**icd, Isocitrate dehydrogenase [NADP] in Pseudomonas aeruginosa**

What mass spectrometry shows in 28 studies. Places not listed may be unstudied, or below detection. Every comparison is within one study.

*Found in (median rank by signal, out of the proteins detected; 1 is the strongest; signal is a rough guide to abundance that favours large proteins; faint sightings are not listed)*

cultured cells | #22 of 2600 (20 studies, middle half 13 to 36)
cultured cells (Pseudomonas aeruginosa with Pseudomonas phage WCHPA-P1) | #26 of 3400 (1 study)
cultured cells (Pseudomonas aeruginosa with Pseudomonas phage phiKZ) | #80 of 3000 (2 studies)
pellicle biofilm | #98 of 1800 (1 study)
cultured cells (Pseudomonas aeruginosa with Achromobacter xylosoxidans) | #74 of 840 (1 study)
intracellular in epithelial cells (Pseudomonas aeruginosa with Homo sapiens) | #180 of 4200 (1 study)

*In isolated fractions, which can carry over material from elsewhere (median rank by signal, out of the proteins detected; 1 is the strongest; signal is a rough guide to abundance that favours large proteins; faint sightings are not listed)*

cultured cells, cell surface | #7 of 930 (1 study)
cultured cells, culture medium | #36 of 440 (3 studies, 6 to 120)
cultured cells, soluble fraction | #100 of 2200 (1 study)
cultured cells, culture medium (Pseudomonas aeruginosa with Achromobacter xylosoxidans) | #39 of 300 (1 study)
cultured cells, polyphosphate granule-enriched pellet | #200 of 720 (1 study)
cultured cells, extracellular vesicles | #320 of 1800 (1 study)

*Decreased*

carbenicillin (4 h) vs untreated 4 h control — Pseudomonas aeruginosa clinical isolate LESB58 grown in cation-adjusted Mueller-Hinton broth — 1.7-fold (n=4)
nutrient-replete growth vs 48 h nitrogen starvation — Pseudomonas aeruginosa UCBPP-PA14 cells in MOPS minimal medium — 1.7-fold (n=4)

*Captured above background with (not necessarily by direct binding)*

heme probe IW02 vs DMSO — probe-labelled, biotin-enriched proteins from Pseudomonas aeruginosa PAO1 cells — 2-fold (n=4)